EMD, Emerin, Chlorocebus sabaeus

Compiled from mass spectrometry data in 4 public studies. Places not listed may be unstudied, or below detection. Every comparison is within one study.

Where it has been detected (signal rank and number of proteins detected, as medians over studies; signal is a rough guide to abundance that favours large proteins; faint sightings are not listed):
- COS-7 cells; no. 820 of 7900 (1 study)
- Vero E6 cells (Chlorocebus sabaeus with Severe acute respiratory syndrome coronavirus 2); no. 870 of 4400 (3 studies, 610 to 1700)
- Vero E6 cells; no. 1700 of 6100 (1 study)